**Effect of four hours of RIPK-IN-4 on the RIPK2 proximity interactome in human Flp-In T-REx 293 cells**

RIPK2 fused to miniTurbo was expressed in HEK293-derived cells and treated for four hours with the RIPK2 inhibitor RIPK-IN-4 (2.5 µM) or DMSO, with biotin added for the final hour. The study describes this compound as an inhibitor that also promotes RIPK2 degradation, so the comparison follows how the kinase's neighbourhood changes over a longer exposure.

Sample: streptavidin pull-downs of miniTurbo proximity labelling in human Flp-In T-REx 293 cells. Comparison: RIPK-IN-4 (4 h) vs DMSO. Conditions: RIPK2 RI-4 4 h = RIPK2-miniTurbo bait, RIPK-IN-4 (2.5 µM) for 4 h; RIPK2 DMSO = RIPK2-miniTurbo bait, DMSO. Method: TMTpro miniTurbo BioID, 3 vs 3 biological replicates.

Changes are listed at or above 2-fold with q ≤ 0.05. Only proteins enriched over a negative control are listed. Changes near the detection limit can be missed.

Of 2674 proteins tested, 1 was higher and 2 lower in “RIPK2 RI-4 4 h” than in “RIPK2 DMSO”.

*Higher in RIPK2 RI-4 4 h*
RAP1B: 2.4-fold, 3/3 agree.

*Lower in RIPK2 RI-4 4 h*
TRAPPC13: 2.9-fold, 3/3 agree; TRAPPC8: 2.2-fold, 3/3 agree.

Two subunits of the TRAPP membrane-trafficking complex, TRAPPC13 and TRAPPC8, are less labelled by RIPK2 after treatment, while RAP1B is more labelled. Both TRAPP subunits are enriched near RIPK2 over a GFP control, so their loss suggests reduced proximity to this trafficking machinery.